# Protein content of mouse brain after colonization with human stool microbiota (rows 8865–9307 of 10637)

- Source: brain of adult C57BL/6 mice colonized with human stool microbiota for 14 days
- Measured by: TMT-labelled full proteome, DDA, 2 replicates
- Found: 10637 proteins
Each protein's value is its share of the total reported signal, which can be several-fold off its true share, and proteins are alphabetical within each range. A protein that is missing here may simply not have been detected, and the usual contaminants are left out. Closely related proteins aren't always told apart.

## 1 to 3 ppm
- 2200002D01Rik RIKEN cDNA 2200002D01 gene [Q9D809]
- 2700097O09Rik RIKEN cDNA 2700097O09 gene [Q6PGK3]
- Aar2 Protein AAR2 homolog [Q9D2V5]
- Abhd18 Protein ABHD18 [Q8C1A9]
- Acd Adrenocortical dysplasia protein [Q5EE38]
- Acvr2a Activin receptor type-2A [P27038]
- Adat2 tRNA-specific adenosine deaminase 2 [Q6P6J0]
- Adat3 Probable inactive tRNA-specific adenosine deaminase-like protein 3 [Q6PAT0]
- Adcyap1r1 Pituitary adenylate cyclase-activating polypeptide type I receptor [P70205]
- Adra1a Alpha-1A adrenergic receptor [P97718]
- Adra1b Alpha-1B adrenergic receptor [P97717]
- Ag2 Uncharacterized protein C11orf96 homolog [Q3UPL5]
- Agr2 Anterior gradient protein 2 homolog [O88312]
- Ak6 Adenylate kinase isoenzyme 6 [Q8VCP8]
- Alk ALK tyrosine kinase receptor [P97793]
- Alox5ap Arachidonate 5-lipoxygenase-activating protein [P30355]
- Ammecr1l AMMECR1-like protein [Q8JZZ6]
- Amn1 Protein AMN1 homolog [B8JKV0]
- Ankrd49 Ankyrin repeat domain-containing protein 49 [Q8VE42]
- Ano1 Anoctamin-1 [Q8BHY3]
- Apba3 Amyloid-beta A4 precursor protein-binding family A member 3 [O88888]
- Apcs Serum amyloid P-component [P12246]
- Arap3 Arf-GAP with Rho-GAP domain, ANK repeat and PH domain-containing protein 3 [Q8R5G7]
- Atg10 Ubiquitin-like-conjugating enzyme ATG10 [Q8R1P4]
- Atp2a1 Sarcoplasmic/endoplasmic reticulum calcium ATPase 1 [Q8R429]
- Bad Bcl2-associated agonist of cell death [Q61337]
- Bak1 Bcl-2 homologous antagonist/killer [O08734]
- Banp Protein BANP [Q8VBU8]
- Bbs5 BBSome complex member BBS5 [Q9CZQ9]
- Bclaf3 BCLAF1 and THRAP3 family member 3 [A2AG58]
- Bco1 Beta,beta-carotene 15,15'-dioxygenase [Q9JJS6]
- Bet1l BET1-like protein [O35153]
- Bhmt2 S-methylmethionine--homocysteine S-methyltransferase BHMT2 [Q91WS4]
- Bicc1 Protein bicaudal C homolog 1 [Q99MQ1]
- Bmi1 Polycomb complex protein BMI-1 [P25916]
- Bop1 Ribosome biogenesis protein BOP1 [P97452]
- Brd9 Bromodomain-containing protein 9 [Q3UQU0]
- Bscl2 Seipin [Q9Z2E9]
- Btbd1 BTB/POZ domain-containing protein 1 [P58544]
- Btbd7 BTB/POZ domain-containing protein 7 [Q8CFE5]
- Btrc F-box/WD repeat-containing protein 1A [Q3ULA2]
- C1qtnf3 Complement C1q tumor necrosis factor-related protein 3 [Q9ES30]
- Ca15 Carbonic anhydrase 15 [Q99N23]
- Cacna1i Voltage-dependent T-type calcium channel subunit alpha [E9Q7P2]
- Caly Neuron-specific vesicular protein calcyon [Q9DCA7]
- Casq2 Calsequestrin-2 [O09161]
- Ccdc102a Coiled-coil domain-containing protein 102A [Q3TMW1]
- Ccdc117 Coiled-coil domain-containing protein 117 [Q6PB51]
- Ccdc97 Coiled-coil domain-containing protein 97 [Q9DBT3]
- Ccnc Cyclin-C [Q62447]
- Ccnd1 G1/S-specific cyclin-D1 [P25322]
- Cd109 CD109 antigen [Q8R422]
- Cd14 Monocyte differentiation antigen CD14 [P10810]
- Cd5l CD5 antigen-like [Q9QWK4]
- Cdr2 Cerebellar degeneration-related protein 2 [P97817]
- Cdyl Chromodomain Y-like protein [Q9WTK2]
- Celf5 CUGBP, Elav-like family member 5 [A0A5F8MPH2]
- Celsr1 Cadherin EGF LAG seven-pass G-type receptor 1 [O35161]
- Cenpc Centromere protein C [P49452]
- Cfhr1 Complement factor H-related 1 [Q61406]
- Cflar CASP8 and FADD-like apoptosis regulator [O35732]
- Chadl Chondroadherin-like protein [E9Q7T7]
- Chaf1a Chromatin assembly factor 1 subunit A [Q9QWF0]
- Chic2 Cysteine-rich hydrophobic domain-containing protein 2 [Q9D9G3]
- Chst2 Carbohydrate sulfotransferase 2 [Q80WV3]
- Churc1 Protein Churchill [Q6DG52]
- Cldn1 Claudin-1 [O88551]
- Clec4g C-type lectin domain family 4 member G [Q8BNX1]
- Clk3 Dual specificity protein kinase CLK3 [O35492]
- Cma1 Chymase [P21844]
- Cmc4 Cx9C motif-containing protein 4 [Q61908]
- Cntnap3 Contactin-associated protein-like 3 [E9PY62]
- Coa6 Cytochrome c oxidase assembly factor 6 homolog [Q8BGD8]
- Col5a2 Collagen alpha-2(V) chain [Q3U962]
- Cop1 E3 ubiquitin-protein ligase COP1 [Q9R1A8]
- Cox18 Cytochrome c oxidase assembly protein COX18, mitochondrial [Q8VC74]
- Cox4i2 Cytochrome c oxidase subunit 4 isoform 2, mitochondrial [Q91W29]
- Cpb2 Carboxypeptidase B2 [Q9JHH6]
- Creb1 Cyclic AMP-responsive element-binding protein 1 [Q01147]
- Crhbp Corticotropin-releasing factor-binding protein [Q60571]
- Crhr1 Corticotropin-releasing factor receptor 1 [P35347]
- Crybb1 Beta-crystallin B1 [Q9WVJ5]
- Cst6 Cystatin E/M [Q9D1B1]
- Cybb NADPH oxidase 2 [Q61093]
- Cyp17a1 Steroid 17-alpha-hydroxylase/17,20 lyase [P27786]
- Cyp2j13 Cytochrome P450, family 2, subfamily j, polypeptide 13 [Q3UNV4]
- Cyp4a32 Cytochrome P450, family 4, subfamily a, polypeptide 32 [A2A8T1]
- Dact2 Dapper homolog 2 [Q7TN08]
- Dcaf10 DDB1- and CUL4-associated factor 10 [A2AKB9]
- Derl2 Derlin-2 [Q8BNI4]
- Dgcr6 Protein DGCR6 [O35347]
- Dgka Diacylglycerol kinase alpha [O88673]
- Dhx34 Probable ATP-dependent RNA helicase DHX34 [Q9DBV3]
- Dio1 Type I iodothyronine deiodinase [Q61153]
- Dnajc18 DnaJ homolog subfamily C member 18 [Q9CZJ9]
- Dok5 Docking protein 5 [Q91ZM9]
- Dok6 Docking protein 6 [Q2MHE5]
- Dolpp1 Dolichyldiphosphatase 1 [Q9JMF7]
- Drosha Ribonuclease 3 [Q5HZJ0]
- Eif4e3 Eukaryotic translation initiation factor 4E type 3 [Q9DBB5]
- Elk4 ETS domain-containing protein Elk-4 [P41158]
- Enox2 Ecto-NOX disulfide-thiol exchanger 2 [Q8R0Z2]
- Entr1 Endosome-associated-trafficking regulator 1 [A2AIW0]
- Eps8l1 Epidermal growth factor receptor kinase substrate 8-like protein 1 [Q8R5F8]
- Eri1 3'-5' exoribonuclease 1 [Q7TMF2]
- Erich1 Glutamate-rich 1 [E9PY43]
- Ermap Erythroid membrane-associated protein [Q9JLN5]
- Esrra Steroid hormone receptor ERR1 [O08580]
- F11 Coagulation factor XI [Q91Y47]
- F7 Coagulation factor VII [P70375]
- Fa2h Fatty acid 2-hydroxylase [Q5MPP0]
- Fam118b Protein FAM118B [Q8C569]
- Fam168a Protein FAM168A [Q8BGZ2]
- Fam169b Protein FAM169B [Q8CHT6]
- Fam3a Protein FAM3A [Q9D8T0]
- Fan1 Fanconi-associated nuclease 1 [Q69ZT1]
- Fbxl3 F-box/LRR-repeat protein 3 [Q8C4V4]
- Fbxo25 F-box only protein 25 [Q9D2Y6]
- Fbxo28 F-box only protein 28 [Q8BIG4]
- Fbxw8 F-box/WD repeat-containing protein 8 [Q8BIA4]
- Fchsd1 F-BAR and double SH3 domains protein 1 [Q6PFY1]
- Fcn1 Ficolin-1 [O70165]
- Fgd1 FYVE, RhoGEF and PH domain-containing protein 1 [P52734]
- Fgd3 FYVE, RhoGEF and PH domain-containing protein 3 [O88842]
- Fgfr4 Fibroblast growth factor receptor 4 [Q03142]
- Ficd Protein adenylyltransferase FICD [Q8BIX9]
- Flt4 Vascular endothelial growth factor receptor 3 [P35917]
- Flywch2 FLYWCH family member 2 [Q9CQE9]
- Fpgt Fucose-1-phosphate guanylyltransferase [G5E8F4]
- Frem2 FRAS1-related extracellular matrix protein 2 [Q6NVD0]
- Fsaf1 40S small subunit processome assembly factor 1 [Q8CIL4]
- Fxn Frataxin, mitochondrial [O35943]
- Fxyd5 FXYD domain-containing ion transport regulator 5 [P97808]
- Fxyd6 FXYD domain-containing ion transport regulator 6 [Q9D164]
- Gal3st3 Galactose-3-O-sulfotransferase 3 [P61315]
- Gbp1 Guanylate-binding protein 1 [Q01514]
- Gemin7 Gem-associated protein 7 [Q9CWY4]
- Gid4 Glucose-induced degradation protein 4 homolog [Q9CPY6]
- Gimap5 GTPase IMAP family member 5 [Q8BWF2]
- Gjc2 Gap junction gamma-2 protein [Q8BQU6]
- Gm6710 Predicted gene 14391 [A2ART0]
- Gnptg N-acetylglucosamine-1-phosphotransferase subunit gamma [Q6S5C2]
- Golt1b Vesicle transport protein GOT1B [Q9CR60]
- Gon7 EKC/KEOPS complex subunit GON7 [P0C8B4]
- Gpalpp1 GPALPP motifs-containing protein 1 [Q69ZC8]
- Gpihbp1 Glycosylphosphatidylinositol-anchored high density lipoprotein-binding protein 1 [Q9D1N2]
- Gpn2 GPN-loop GTPase 2 [Q8VEJ1]
- Gpr17 Uracil nucleotide/cysteinyl leukotriene receptor [Q6NS65]
- Gpr180 Integral membrane protein GPR180 [Q8BPS4]
- Gpx6 Glutathione peroxidase 6 [Q91WR8]
- Grap GRB2-related adapter protein [Q9CX99]
- Gstp3 Glutathione S-transferase [F6RWR5]
- Gzmf Granzyme F [P08883]
- Harbi1 Putative nuclease HARBI1 [Q8BR93]
- Haus1 HAUS augmin-like complex subunit 1 [Q8BHX1]
- Haus2 HAUS augmin-like complex subunit 2 [Q9CQS9]
- Hcn4 Potassium/sodium hyperpolarization-activated cyclic nucleotide-gated channel 4 [O70507]
- Herc6 E3 ISG15--protein ligase Herc6 [F2Z461]
- Herpud2 Homocysteine-responsive endoplasmic reticulum-resident ubiquitin-like domain member 2 protein [Q9JJC9]
- Hmg20b SWI/SNF-related matrix-associated actin-dependent regulator of chromatin subfamily E member 1-related [Q9Z104]
- Iftap Intraflagellar transport-associated protein [Q9CQI4]
- Igf2bp1 Insulin-like growth factor 2 mRNA-binding protein 1 [O88477]
- Igfbp3 Insulin-like growth factor-binding protein 3 [P47878]
- Igkv13-84 Immunoglobulin kappa chain variable 13-84 [A0A140T8N3]
- Immp1l Mitochondrial inner membrane protease subunit 1 [Q9CQU8]
- Imp4 U3 small nucleolar ribonucleoprotein protein IMP4 [Q8VHZ7]
- Insyn2a Inhibitory synaptic factor 2A [Q3USH1]
- Irf5 Interferon regulatory factor 5 [P56477]
- Itgax Integrin alpha-X [Q9QXH4]
- Itgb1bp1 Integrin beta-1-binding protein 1 [O35671]
- Itpkc Inositol-trisphosphate 3-kinase C [Q7TS72]
- Jade2 E3 ubiquitin-protein ligase Jade-2 [Q6ZQF7]
- Junb Transcription factor JunB [P09450]
- Kat6a Histone acetyltransferase KAT6A [Q8BZ21]
- Katnip Katanin-interacting protein [Q8C753]
- Kcnc4 Voltage-gated potassium channel KCNC4 [Q8R1C0]
- Kcnj4 Inward rectifier potassium channel 4 [P52189]
- Kcnk12 MNTK1 [Q76M80]
- Kcnk5 Potassium channel TASK2 [Q9JK62]
- Kcnn3 Small conductance calcium-activated potassium channel protein 3 [P58391]
- Kctd9 BTB/POZ domain-containing protein KCTD9 [Q80UN1]
- Kdm5b Lysine-specific demethylase 5B [Q80Y84]
- Kdr Vascular endothelial growth factor receptor 2 [P35918]
- Klf12 Krueppel-like factor 12 [O35738]
- Klf13 Krueppel-like factor 13 [Q9JJZ6]
- Klf9 Krueppel-like factor 9 [O35739]
- Klhdc2 Kelch domain-containing protein 2 [Q4G5Y1]
- Klhdc9 Kelch domain-containing protein 9 [Q3USL1]
- Klhl25 Kelch-like protein 25 [Q8R2P1]
- Klhl7 Kelch-like protein 7 [Q8BUL5]
- Kmt2b Histone-lysine N-methyltransferase 2B [O08550]
- Lage3 EKC/KEOPS complex subunit Lage3 [Q9CR70]
- Lbh Protein LBH [Q9CX60]
- Lcat Phosphatidylcholine-sterol acyltransferase [P16301]
- Lgr4 Leucine-rich repeat-containing G-protein coupled receptor 4 [A2ARI4]
- Lix1l LIX1-like protein [Q8BQ89]
- Llph Protein LLP homolog [Q9D945]
- Lpin3 Phosphatidate phosphatase LPIN3 [Q99PI4]
- Lrat Lecithin retinol acyltransferase [Q9JI60]
- Lrp11 Low-density lipoprotein receptor-related protein 11 [Q8CB67]
- Lrrc25 Leucine-rich repeat-containing protein 25 [Q8K1T1]
- Lrrc45 Leucine-rich repeat-containing protein 45 [Q8CIM1]
- Ltbp4 Latent-transforming growth factor beta-binding protein 4 [Q8K4G1]
- Lysmd3 LysM and putative peptidoglycan-binding domain-containing protein 3 [Q99LE3]
- Mafg Transcription factor MafG [O54790]
- Magee2 MAGE family member E2 [Q52KG3]
- Malt1 Mucosa-associated lymphoid tissue lymphoma translocation protein 1 homolog [Q2TBA3]
- Map3k6 Mitogen-activated protein kinase kinase kinase 6 [Q9WTR2]
- Mapkbp1 Mitogen-activated protein kinase-binding protein 1 [Q6NS57]
- Marchf9 E3 ubiquitin-protein ligase MARCHF9 [Q3TZ87]
- Mbd1 Methyl-CpG-binding domain protein 1 [Q9Z2E2]
- Mbip MAP3K12-binding inhibitory protein 1 [Q99LQ1]
- Mcm10 Protein MCM10 homolog [Q0VBD2]
- Mcrip2 MAPK regulated corepressor interacting protein 2 [Q9CQB2]
- Med28 Mediator of RNA polymerase II transcription subunit 28 [Q920D3]
- Mef2c Myocyte-specific enhancer factor 2C [Q8CFN5]
- Mettl9 Protein-L-histidine N-pros-methyltransferase [Q9EPL4]
- Mga MAX gene-associated protein [A2AWL7]
- Mgat3 Beta-1,4-mannosyl-glycoprotein 4-beta-N-acetylglucosaminyltransferase [Q10470]
- Mgl2 Macrophage galactose N-acetyl-galactosamine specific lectin 2 isoform i [A9XX86]
- Mgme1 Mitochondrial genome maintenance exonuclease 1 [Q9CXC3]
- Mical2 [F-actin]-monooxygenase MICAL2 [Q8BML1]
- Micu2 Calcium uptake protein 2, mitochondrial [Q8CD10]
- Mier3 Mesoderm induction early response protein 3 [Q3UHF3]
- Mindy4 Probable ubiquitin carboxyl-terminal hydrolase MINDY-4 [Q3UQI9]
- Mknk1 MAP kinase-interacting serine/threonine-protein kinase 1 [O08605]
- Mllt3 Protein AF-9 [A2AM29]
- Mnt Max-binding protein MNT [O08789]
- Mob3c MOB kinase activator 3C [Q8BJG4]
- Mpeg1 Macrophage-expressed gene 1 protein [A1L314]
- Mpg DNA-3-methyladenine glycosylase [Q04841]
- Mpo Myeloperoxidase [P11247]
- Msl2 E3 ubiquitin-protein ligase MSL2 [Q69ZF8]
- Msrb3 Methionine-R-sulfoxide reductase B3, mitochondrial [Q8BU85]
- Mtco1 Cytochrome c oxidase subunit 1 [P00397]
- Mthfsd Methenyltetrahydrofolate synthase domain-containing protein [Q3URQ7]
- Myh2 Myosin-2 [G3UW82]
- Myh8 Myosin-8 [P13542]
- N4bp2l2 NEDD4-binding protein 2-like 2 [Q8JZS6]
- Nat8f4 N-acetyltransferase 8 (GCN5-related) family member 4 [G5E8L3]
- Natd1 Protein NATD1 [Q9DBW3]
- Ncapg2 Condensin-2 complex subunit G2 [Q6DFV1]
- Nckap5l Nck-associated protein 5-like [Q6GQX2]
- Ncoa6 Nuclear receptor coactivator 6 [Q9JL19]
- Nedd9 Enhancer of filamentation 1 [O35177]
- Neurl1 E3 ubiquitin-protein ligase NEURL1 [Q923S6]
- Nhej1 Non-homologous end-joining factor 1 [Q3KNJ2]
- Nme4 Nucleoside diphosphate kinase, mitochondrial [Q9WV84]
- Nmnat2 Nicotinamide/nicotinic acid mononucleotide adenylyltransferase 2 [Q8BNJ3]
- Nnmt Nicotinamide N-methyltransferase [O55239]
- Nol12 Nucleolar protein 12 [Q8BG17]
- Npas1 Neuronal PAS domain-containing protein 1 [P97459]
- Nprl3 GATOR1 complex protein NPRL3 [Q8VIJ8]
- Npy1r Neuropeptide Y receptor type 1 [Q04573]
- Npy5r Neuropeptide Y receptor type 5 [O70342]
- Nr1d2 Nuclear receptor subfamily 1 group D member 2 [Q60674]
- Nr1h3 Oxysterols receptor LXR-alpha [Q9Z0Y9]
- Nrf1 Nuclear respiratory factor 1 [Q9WU00]
- Nrm Nurim [Q8VC65]
- Oasl1 2'-5'-oligoadenylate synthase-like protein 1 [Q8VI94]
- Obsl1 Obscurin-like protein 1 [D3YYU8]
- Ogg1 N-glycosylase/DNA lyase [O08760]
- Orc4 Origin recognition complex subunit 4 [O88708]
- P01675 Ig kappa chain V-VI region XRPC 44
- P06344 H-2 class II histocompatibility antigen, A-U beta chain
- P20040 H-2 class II histocompatibility antigen, E-Q beta chain
- Pabir1 P2R1A-PPP2R2A-interacting phosphatase regulator 1 [Q9DB52]
- Paqr7 Membrane progestin receptor alpha [Q80ZE4]
- Parp16 Protein mono-ADP-ribosyltransferase PARP16 [Q7TMM8]
- Pax8 Paired box protein Pax-8 [Q00288]
- Pde11a Dual 3',5'-cyclic-AMP and -GMP phosphodiesterase 11A [P0C1Q2]
- Pdha2 Pyruvate dehydrogenase E1 component subunit alpha, testis-specific form, mitochondrial [P35487]
- Phc3 Polyhomeotic-like protein 3 [Q8CHP6]
- Phf11 PHD finger protein 11 [A6H5X4]
- Phf23 PHD finger protein 23 [Q8BSN5]
- Phrf1 PHD and RING finger domain-containing protein 1 [A6H619]
- Pibf1 Progesterone immunomodulatory-binding factor 1 [E9Q6K3]
- Pigw Glucosaminyl-phosphatidylinositol-acyltransferase PIGW [Q8C398]
- Pinx1 PIN2/TERF1-interacting telomerase inhibitor 1 [Q9CZX5]
- Plat Tissue-type plasminogen activator [P11214]
- Plekhh3 Pleckstrin homology domain-containing family H member 3 [Q8VCE9]
- Pnpla2 Patatin-like phospholipase domain-containing protein 2 [Q8BJ56]
- Polg2 DNA polymerase subunit gamma-2 [Q9QZM2]
- Pomp Proteasome maturation protein [Q9CQT5]
- Pou2f1 POU domain, class 2, transcription factor 1 [P25425]
- Ppp1r3d Protein phosphatase 1 regulatory subunit [A2AJW4]
- Ppp2r3c Serine/threonine-protein phosphatase 2A regulatory subunit B'' subunit gamma [Q9JK24]
- Ppt2 Lysosomal thioesterase PPT2 [O35448]
- Prap1 Proline-rich acidic protein 1 [Q80XD8]
- Prg4 Proteoglycan 4 [Q9JM99]
- Prss1 Protease, serine 1 (trypsin 1) [Q9Z1R9]
- Psmg4 Proteasome assembly chaperone 4 [P0C7N9]
- Ptpn14 Tyrosine-protein phosphatase non-receptor type 14 [Q62130]
- Pus3 tRNA pseudouridine(38/39) synthase [Q9JI38]
- Q8BWG4 Uncharacterized protein KIAA1755 homolog
- Rab25 Ras-related protein Rab-25 [Q9WTL2]
- Rangrf Ran guanine nucleotide release factor [Q9JIB0]
- Rarres2 Retinoic acid receptor responder protein 2 [Q9DD06]
- Rassf3 Ras association domain-containing protein 3 [Q99P51]
- Rassf5 Ras association domain-containing protein 5 [Q5EBH1]
- Rbis Ribosomal biogenesis factor [Q0VG62]
- Rbms3 RNA-binding motif, single-stranded-interacting protein 3 [Q8BWL5]
- Reck Reversion-inducing cysteine-rich protein with Kazal motifs [Q9Z0J1]
- Recql5 ATP-dependent DNA helicase Q5 [Q8VID5]
- Repin1 DNA-binding protein REPIN1 [Q5U4E2]
- Rhbdf2 Inactive rhomboid protein 2 [Q80WQ6]
- Rlig1 RNA ligase 1 [Q8BHN7]
- Rnaseh2a Ribonuclease H2 subunit A [Q9CWY8]
- Rnf185 E3 ubiquitin-protein ligase RNF185 [Q91YT2]
- Rnf6 E3 ubiquitin-protein ligase RNF6 [Q9DBU5]
- Robo4 Roundabout homolog 4 [Q8C310]
- Ror1 Inactive tyrosine-protein kinase transmembrane receptor ROR1 [Q9Z139]
- Rpf1 Ribosome production factor 1 [Q7TND5]
- Rrn3 RNA polymerase I-specific transcription initiation factor RRN3 [B2RS91]
- Rsph9 Radial spoke head protein 9 homolog [Q9D9V4]
- Rtn4rl1 Reticulon-4 receptor-like 1 [Q8K0S5]
- Sac3d1 SAC3 domain-containing protein 1 [A6H687]
- Samd1 Sterile alpha motif domain-containing protein 1 [D3YXK1]
- Samd4a Protein Smaug homolog 1 [Q8CBY1]
- Samd8 Sphingomyelin synthase-related protein 1 [Q9DA37]
- Selplg P-selectin glycoprotein ligand 1 [Q62170]
- Senp2 Sentrin-specific protease 2 [Q91ZX6]
- Senp6 Sentrin-specific protease 6 [Q6P7W0]
- Sesn1 Sestrin-1 [P58006]
- Setd6 N-lysine methyltransferase SETD6 [Q9CWY3]
- Sgk3 Serine/threonine-protein kinase Sgk3 [Q9ERE3]
- Shisa8 Protein shisa-8 [J3QNX5]
- Shld2 Shieldin complex subunit 2 [Q3UEN2]
- Sirt4 NAD-dependent protein lipoamidase sirtuin-4, mitochondrial [Q8R216]
- Sirt7 NAD-dependent protein deacetylase sirtuin-7 [Q8BKJ9]
- Skap2 Src kinase-associated phosphoprotein 2 [Q3UND0]
- Slc16a12 Monocarboxylate transporter 12 [Q8BGC3]
- Slc17a1 Sodium-dependent phosphate transport protein 1 [Q61983]
- Slc22a19 Solute carrier family 22 member 19 [Q8VCA0]
- Slc2a8 Solute carrier family 2, facilitated glucose transporter member 8 [Q9JIF3]
- Slc43a1 Large neutral amino acids transporter small subunit 3 [Q8BSM7]
- Slc49a4 Solute carrier family 49 member 4 [Q8BFQ6]
- Slc7a13 Solute carrier family 7 member 13 [Q91WN3]
- Slc7a9 b(0,+)-type amino acid transporter 1 [Q9QXA6]
- Slc9a5 Sodium/hydrogen exchanger 5 [B2RXE2]
- Smad1 Mothers against decapentaplegic homolog 1 [P70340]
- Smarca1 SWI/SNF-related matrix-associated actin-dependent regulator of chromatin subfamily A member 1 [Q6PGB8]
- Smox Spermine oxidase [Q99K82]
- Snip1 Smad nuclear-interacting protein 1 [Q8BIZ6]
- Socs6 Suppressor of cytokine signaling 6 [Q9JLY0]
- Spata6 Spermatogenesis-associated protein 6 [Q3U6K5]
- Sting1 Stimulator of interferon genes protein [Q3TBT3]
- Stk32a Serine/threonine-protein kinase 32A [Q8BGW6]
- Sufu Suppressor of fused homolog [Q9Z0P7]
- Syde2 Synapse defective 1, Rho GTPase, homolog 2 (C. elegans) [E9PUP1]
- Syt10 Synaptotagmin-10 [Q9R0N4]
- Sytl5 Synaptotagmin-like protein 5 [Q80T23]
- Taf7 Transcription initiation factor TFIID subunit 7 [Q9R1C0]
- Tasor2 Protein TASOR 2 [Q5DTT3]
- Tbc1d19 TBC1 domain family, member 19 [Q8VDV7]
- Tbc1d2 TBC1 domain family member 2A [B1AVH7]
- Tbkbp1 TANK-binding kinase 1-binding protein 1 [A2A9T0]
- Tchp Trichoplein keratin filament-binding protein [Q3TVW5]
- Tcp11l2 T-complex protein 11-like protein 2 [Q8K1H7]
- Tdg G/T mismatch-specific thymine DNA glycosylase [P56581]
- Tdp2 Tyrosyl-DNA phosphodiesterase 2 [Q9JJX7]
- Tepsin AP-4 complex accessory subunit Tepsin [Q3U3N6]
- Tesk1 Dual specificity testis-specific protein kinase 1 [O70146]
- Tgfbr3 Transforming growth factor beta receptor type 3 [O88393]
- Thap11 THAP domain-containing protein 11 [Q9JJD0]
- Thbs4 Thrombospondin-4 [Q9Z1T2]
- Ticrr Treslin [Q8BQ33]
- Timm23 Mitochondrial import inner membrane translocase subunit Tim23 [Q9WTQ8]
- Tjap1 Tight junction-associated protein 1 [Q9DCD5]
- Tmc6 Transmembrane channel-like protein 6 [Q7TN60]
- Tmed6 Transmembrane emp24 domain-containing protein 6 [Q9CQG0]
- Tmem115 Transmembrane protein 115 [Q9WUH1]
- Tmem129 E3 ubiquitin-protein ligase TM129 [Q8K304]
- Tmem130 Transmembrane protein 130 [Q6NXM3]
- Tmem161a Transmembrane protein 161A [Q8VCA6]
- Tmem185b Transmembrane protein 185B [Q8R3R5]
- Tmem198 Transmembrane protein 198 [Q8BG75]
- Tmem234 Transmembrane protein 234 [Q8R1E7]
- Tmem240 Transmembrane protein 240 [B2RWJ3]
- Tmem59l Transmembrane protein 59-like [Q7TNI2]
- Tmem86a Lysoplasmalogenase TMEM86A [Q9D8N3]
- Tmem88 Transmembrane protein 88 [Q9D0N8]
- Tmprss6 Transmembrane protease serine 6 [Q9DBI0]
- Tnfaip8l1 Tumor necrosis factor alpha-induced protein 8-like protein 1 [Q8K288]
- Topors E3 ubiquitin-protein ligase Topors [Q80Z37]
- Tor1b Torsin-1B [Q9ER41]
- Tpbgl Trophoblast glycoprotein-like [Q8C013]
- Traf3ip1 TRAF3-interacting protein 1 [Q149C2]
- Trappc6a Trafficking protein particle complex subunit 6A [Q78XR0]
- Trim26 Tripartite motif-containing protein 26 [Q99PN3]
- Trim44 Tripartite motif-containing protein 44 [Q9QXA7]
- Trim8 E3 ubiquitin-protein ligase TRIM8 [Q99PJ2]
- Trmt10a tRNA methyltransferase 10 homolog A [Q8C1Z8]
- Trpc4 Short transient receptor potential channel 4 [Q9QUQ5]
- Tsen2 tRNA-splicing endonuclease subunit Sen2 [Q6P7W5]
- Tsku Tsukushi [Q8CBR6]
- Tspan33 Tetraspanin-33 [Q8R3S2]
- Tspan5 Tetraspanin-5 [P62080]
- Tspan9 Tetraspanin-9 [Q8BJU2]
- Tsr3 18S rRNA aminocarboxypropyltransferase [Q5HZH2]
- Twnk Twinkle mtDNA helicase [Q8CIW5]
- Tyms Thymidylate synthase [P07607]
- Uck2 Uridine-cytidine kinase 2 [Q99PM9]
- Ucp3 Putative mitochondrial transporter UCP3 [P56501]
- Ugt2b37 UDP-glucuronosyltransferase [Q8VCN3]
- Uimc1 BRCA1-A complex subunit RAP80 [Q5U5Q9]
- Unc13b Protein unc-13 homolog B [Q9Z1N9]
- Unc5d Netrin receptor UNC5D [Q8K1S2]
- Unc93b1 Protein unc-93 homolog B1 [Q8VCW4]
- Utp23 rRNA-processing protein UTP23 homolog [Q9CX11]
- Vangl2 Vang-like protein 2 [Q91ZD4]
- Vstm2b V-set and transmembrane domain-containing protein 2B [Q9JME9]
- Vwa5b1 von Willebrand factor A domain-containing protein 5B1 [A9Z1V5]
- Vwa5b2 von Willebrand factor A domain-containing protein 5B2 [Q3UR50]
- Wdr90 WD repeat-containing protein 90 [Q6ZPG2]
- Yif1a Protein YIF1A [Q91XB7]
- Ypel2 Protein yippee-like 2 [Q65Z95]
- Zbtb21 Zinc finger and BTB domain-containing 21 [E9Q444]
- Zbtb33 Transcriptional regulator Kaiso [Q8BN78]
- Zbtb38 CtBP-interacting BTB zinc finger protein [Q3LR78]
- Zc3h3 Zinc finger CCCH domain-containing protein 3 [Q8CHP0]
- Zc3h8 Zinc finger CCCH domain-containing protein 8 [Q9JJ48]
- Zcchc14 Zinc finger CCHC domain-containing protein 14 [Q8VIG0]
- Zcchc18 Zinc finger CCHC domain-containing protein 18 [Q8VD24]
- Zcchc2 Zinc finger CCHC domain-containing protein 2 [Q69ZB8]
- Zfand3 AN1-type zinc finger protein 3 [Q497H0]
- Zfp384 Zinc finger protein 384 [E9Q1A5]
- Zfp407 Zinc finger protein 407 [G3UVV3]
- Zfp644 Zinc finger protein 644 [E9QA22]
- Zfp825 Zinc finger protein 825 [A0A1Y7VK00]
- Zfp831 Zinc finger protein 831 [A2ADM8]
- Zfpm1 Zinc finger protein ZFPM1 [O35615]
- Zmiz2 Zinc finger MIZ domain-containing protein 2 [Q8CIE2]
- Znf414 Zinc finger protein 414 [Q9DCK4]
- Znf521 Zinc finger protein 521 [Q6KAS7]
- Znf609 Zinc finger protein 609 [Q8BZ47]
- Znf746 Zinc finger protein 746 [Q3U133]
- Znf768 Zinc finger protein 768 [Q8R0T2]
- Znf787 Zinc finger protein 787 [Q8BIF9]
- Znf865 Zinc finger protein 865 [Q3U3I9]
- Znrf1 E3 ubiquitin-protein ligase ZNRF1 [Q91V17]
- Zranb1 Ubiquitin thioesterase Zranb1 [Q7M760]
- Zscan21 Zinc finger and SCAN domain-containing protein 21 [Q07231]